**Pseudomonas aeruginosa PA14_68810 Putative adenylate cyclase**

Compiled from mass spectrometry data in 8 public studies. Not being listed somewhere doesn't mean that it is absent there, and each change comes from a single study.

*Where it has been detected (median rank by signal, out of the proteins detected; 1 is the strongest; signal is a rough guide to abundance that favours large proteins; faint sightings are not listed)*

- cultured cells	#550 of 2500 (8 studies, middle half 470 to 900)
- pellicle biofilm	#1000 of 1800 (1 study)

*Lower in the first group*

- nutrient-replete growth vs 48 h nitrogen starvation, in Pseudomonas aeruginosa UCBPP-PA14 cells in MOPS minimal medium: 2× (n=4)